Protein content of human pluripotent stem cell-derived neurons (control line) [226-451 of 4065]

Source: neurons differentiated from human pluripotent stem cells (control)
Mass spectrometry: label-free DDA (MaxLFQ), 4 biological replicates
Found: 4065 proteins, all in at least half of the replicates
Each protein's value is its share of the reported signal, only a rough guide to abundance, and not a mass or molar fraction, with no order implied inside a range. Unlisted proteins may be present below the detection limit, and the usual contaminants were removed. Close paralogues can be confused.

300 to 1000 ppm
gene	protein
AARS1	Alanine--tRNA ligase, cytoplasmic
ABAT	4-aminobutyrate aminotransferase, mitochondrial
ACLY	ATP-citrate synthase
ACTR1A	Alpha-centractin
ACTR3	Actin-related protein 3
ADD1	Alpha-adducin
ADH5	Alcohol dehydrogenase class-3
AHCY	Adenosylhomocysteinase
AK1	Adenylate kinase isoenzyme 1
AKAP12	A-kinase anchor protein 12
AKR1B1	Aldo-keto reductase family 1 member B1
ALDH7A1	Alpha-aminoadipic semialdehyde dehydrogenase
ANXA2/ANXA2P2	Annexin A2
AP2B1	AP-2 complex subunit beta
ARF1/ARF3	ADP-ribosylation factor 1
ARHGDIA	Rho GDP-dissociation inhibitor 1
ATIC	Bifunctional purine biosynthesis protein ATIC
ATP6V1A	V-type proton ATPase catalytic subunit A
ATP6V1B2	V-type proton ATPase subunit B, brain isoform
BANF1	Barrier-to-autointegration factor
BCLAF1	Bcl-2-associated transcription factor 1
CAP1	Adenylyl cyclase-associated protein 1
CAPZA1	F-actin-capping protein subunit alpha-1
CAPZB	F-actin-capping protein subunit beta
CARHSP1	Calcium-regulated heat-stable protein 1
CBX5	Chromobox protein homolog 5
CCAR2	Cell cycle and apoptosis regulator protein 2
CDC42	Cell division control protein 42 homolog
CEP170	Centrosomal protein of 170 kDa
CHD4	Chromodomain-helicase-DNA-binding protein 4
CIRBP	Cold-inducible RNA-binding protein
CKAP5	Cytoskeleton-associated protein 5
CNN3	Calponin-3
CNTN2	Contactin-2
COPA	Coatomer subunit alpha
CS	Citrate synthase, mitochondrial
CSE1L	Exportin-2
CTNNA2	Catenin alpha-2
CTNNB1	Catenin beta-1
CTNND1	Catenin delta-1
CTTN	Src substrate cortactin
CYB5B	Cytochrome b5 type B
CYB5R3	NADH-cytochrome b5 reductase 3
DCC	Netrin receptor DCC
DCLK1	Serine/threonine-protein kinase DCLK1
DCTN2	Dynactin subunit 2
DDX3X	ATP-dependent RNA helicase DDX3X
DDX6	Probable ATP-dependent RNA helicase DDX6
DHX15	ATP-dependent RNA helicase DHX15
DLD	Dihydrolipoyl dehydrogenase, mitochondrial
DNAJA1	DnaJ homolog subfamily A member 1
DYNC1I2	Cytoplasmic dynein 1 intermediate chain 2
DYNC1LI1	Cytoplasmic dynein 1 light intermediate chain 1
DYNC1LI2	Cytoplasmic dynein 1 light intermediate chain 2
EFTUD2	116 kDa U5 small nuclear ribonucleoprotein component
EIF3A	Eukaryotic translation initiation factor 3 subunit A
ELAVL1	ELAV-like protein 1
EPB41	Protein 4.1
EPB41L3	Band 4.1-like protein 3
EPRS1	Bifunctional glutamate/proline--tRNA ligase
ESD	S-formylglutathione hydrolase
FABP5	Fatty acid-binding protein 5
FKBP3	Peptidyl-prolyl cis-trans isomerase FKBP3
FKBP4	Peptidyl-prolyl cis-trans isomerase FKBP4
FLNB	Filamin-B
FUS	RNA-binding protein FUS
G3BP2	Ras GTPase-activating protein-binding protein 2
GLO1	Lactoylglutathione lyase
GOT2	Aspartate aminotransferase, mitochondrial
GTF2I	General transcription factor II-I
H1-0	Histone H1.0
HDGF	Hepatoma-derived growth factor
HDGFL2	Hepatoma-derived growth factor-related protein 2
HINT1	Adenosine 5'-monophosphoramidase HINT1
HMGCS1	Hydroxymethylglutaryl-CoA synthase, cytoplasmic
HNRNPAB	Heterogeneous nuclear ribonucleoprotein A/B
HNRNPDL	Heterogeneous nuclear ribonucleoprotein D-like
HNRNPUL2	Heterogeneous nuclear ribonucleoprotein U-like protein 2
HP1BP3	Heterochromatin protein 1-binding protein 3
HSPA6/HSPA7	Heat shock 70 kDa protein 6
HSPE1	10 kDa heat shock protein, mitochondrial
HSPH1	Heat shock protein 105 kDa
HUWE1	E3 ubiquitin-protein ligase HUWE1
IGF2BP3	Insulin-like growth factor 2 mRNA-binding protein 3
IMMT	MICOS complex subunit MIC60
IMPDH2	Inosine-5'-monophosphate dehydrogenase 2
IRGQ	Immunity-related GTPase family Q protein
ISYNA1	Inositol-3-phosphate synthase 1
JPT1	Jupiter microtubule associated homolog 1
KIF5B	Kinesin-1 heavy chain
LLGL1	Lethal(2) giant larvae protein homolog 1
LMNA	Prelamin-A/C
LRPPRC	Leucine-rich PPR motif-containing protein, mitochondrial
LRRC47	Leucine-rich repeat-containing protein 47
LUC7L2	Putative RNA-binding protein Luc7-like 2
MAP1A	Microtubule-associated protein 1A
MAP6	Microtubule-associated protein 6
MAPRE1	Microtubule-associated protein RP/EB family member 1
MAPT	Microtubule-associated protein tau
MARCKSL1	MARCKS-related protein
MDH1	Malate dehydrogenase, cytoplasmic
MIF	Macrophage migration inhibitory factor
MSN	Moesin
MTHFD1	C-1-tetrahydrofolate synthase, cytoplasmic
MYEF2	Myelin expression factor 2
MYH9	Myosin-9
MYL6	Myosin light polypeptide 6
NAP1L1	Nucleosome assembly protein 1-like 1
NAP1L4	Nucleosome assembly protein 1-like 4
NCALD	Neurocalcin-delta
NEFL	Neurofilament light polypeptide
NIPSNAP1	Protein NipSnap homolog 1
NSF	Vesicle-fusing ATPase
NUDC	Nuclear migration protein nudC
NUTF2	Nuclear transport factor 2
OLA1	Obg-like ATPase 1
OTUB1	Ubiquitin thioesterase OTUB1
PA2G4	Proliferation-associated protein 2G4
PABPC1/PABPC3	Polyadenylate-binding protein 1
PAFAH1B1	Platelet-activating factor acetylhydrolase IB subunit beta
PAICS	Bifunctional phosphoribosylaminoimidazole carboxylase/phosphoribosylaminoimidazole succinocarboxamide synthetase
PAK2	Serine/threonine-protein kinase PAK 2
PALM	Paralemmin-1
PCBP2	Poly(rC)-binding protein 2
PCMT1	Protein-L-isoaspartate(D-aspartate) O-methyltransferase
PDIA6	Protein disulfide-isomerase A6
PEA15	Astrocytic phosphoprotein PEA-15
PFN2	Profilin-2
PGRMC1	Membrane-associated progesterone receptor component 1
PHB1	Prohibitin 1
PHGDH	D-3-phosphoglycerate dehydrogenase
PPA1	Inorganic pyrophosphatase
PPIB	Peptidyl-prolyl cis-trans isomerase B
PPP1CA	Serine/threonine-protein phosphatase PP1-alpha catalytic subunit
PRDX3	Thioredoxin-dependent peroxide reductase, mitochondrial
PRDX5	Peroxiredoxin-5, mitochondrial
PRKCSH	Glucosidase 2 subunit beta
PRPF19	Pre-mRNA-processing factor 19
PRPF8	Pre-mRNA-processing-splicing factor 8
PSMA5	Proteasome subunit alpha type-5
PSMA6	Proteasome subunit alpha type-6
PSMA7	Proteasome subunit alpha type-7
PSMB1	Proteasome subunit beta type-1
PSMC1	26S proteasome regulatory subunit 4
PSMC4	26S proteasome regulatory subunit 6B
PSMC6	26S proteasome regulatory subunit 10B
PSMD1	26S proteasome non-ATPase regulatory subunit 1
PSMD11	26S proteasome non-ATPase regulatory subunit 11
PSMD6	26S proteasome non-ATPase regulatory subunit 6
PSMD7	26S proteasome non-ATPase regulatory subunit 7
PTGES3	Prostaglandin E synthase 3
PYGB	Glycogen phosphorylase, brain form
RAB11B/RAB11A	Ras-related protein Rab-11B
RACK1	Small ribosomal subunit protein RACK1
RANBP1	Ran-specific GTPase-activating protein
RBM14	RNA-binding protein 14
RCN2	Reticulocalbin-2
RHOA/RHOC	Transforming protein RhoA
RPL12	Large ribosomal subunit protein uL11
RPL15	Large ribosomal subunit protein eL15
RPL17	Large ribosomal subunit protein uL22
RPL4	Large ribosomal subunit protein uL4
RPL5	Large ribosomal subunit protein uL18
RPL7	Large ribosomal subunit protein uL30
RPL8	Large ribosomal subunit protein uL2
RPLP0/RPLP0P6	Large ribosomal subunit protein uL10
RPLP2	Large ribosomal subunit protein P2
RPS12	Small ribosomal subunit protein eS12
RPS13	Small ribosomal subunit protein uS15
RPS14	Small ribosomal subunit protein uS11
RPS15	Small ribosomal subunit protein uS19
RPS18	Small ribosomal subunit protein uS13
RPS2	Small ribosomal subunit protein uS5
RPS20	Small ribosomal subunit protein uS10
RPS3	Small ribosomal subunit protein uS3
RPS5	Small ribosomal subunit protein uS7
RPS6	Small ribosomal subunit protein eS6
RPS9	Small ribosomal subunit protein uS4
RPSA	Small ribosomal subunit protein uS2
RTCB	RNA-splicing ligase RtcB homolog
RTN3	Reticulon-3
RUFY3	Protein RUFY3
SAFB	Scaffold attachment factor B1
SEPTIN11	Septin-11
SEPTIN2	Septin-2
SEPTIN3	Neuronal-specific septin-3
SF3A1	Splicing factor 3A subunit 1
SF3B1	Splicing factor 3B subunit 1
SF3B2	Splicing factor 3B subunit 2
SF3B3	Splicing factor 3B subunit 3
SH3BGRL3	SH3 domain-binding glutamic acid-rich-like protein 3
SHMT2	Serine hydroxymethyltransferase, mitochondrial
SMARCC2	SWI/SNF complex subunit SMARCC2
SND1	Staphylococcal nuclease domain-containing protein 1
SPTBN2	Spectrin beta chain, non-erythrocytic 2
SRI	Sorcin
SRSF4	Serine/arginine-rich splicing factor 4
SRSF7	Serine/arginine-rich splicing factor 7
ST13/ST13P5	Hsc70-interacting protein
STRAP	Serine-threonine kinase receptor-associated protein
STXBP1	Syntaxin-binding protein 1
SUMO2	Small ubiquitin-related modifier 2
SYNCRIP	Heterogeneous nuclear ribonucleoprotein Q
TALDO1	Transaldolase
TBCB	Tubulin-folding cofactor B
THRAP3	Thyroid hormone receptor-associated protein 3
TMPO	Lamina-associated polypeptide 2, isoform alpha
TMSB10	Thymosin beta-10
TP53BP1	TP53-binding protein 1
TPR	Nucleoprotein TPR
TPT1	Translationally-controlled tumor protein
TRA2B	Transformer-2 protein homolog beta
TRIM2	Tripartite motif-containing protein 2
U2AF2	Splicing factor U2AF 65 kDa subunit
UBA2	SUMO-activating enzyme subunit 2
UBE2I	SUMO-conjugating enzyme UBC9
UBE2N	Ubiquitin-conjugating enzyme E2 N
USP5	Ubiquitin carboxyl-terminal hydrolase 5
VAPA	Vesicle-associated membrane protein-associated protein A
VCL	Vinculin
VDAC1	Non-selective voltage-gated ion channel VDAC1
VPS35	Vacuolar protein sorting-associated protein 35
XPO1	Exportin-1
YBX1	Y-box-binding protein 1
YWHAB	14-3-3 protein beta/alpha
YWHAH	14-3-3 protein eta